== Ethyl 3-ureidopropionate ==

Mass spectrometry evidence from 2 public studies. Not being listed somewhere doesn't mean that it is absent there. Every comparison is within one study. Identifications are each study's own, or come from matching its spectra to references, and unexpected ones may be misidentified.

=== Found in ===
HEK293 cells (Homo sapiens)	1 study
brain (Mus musculus)	1 study
liver (Mus musculus)	1 study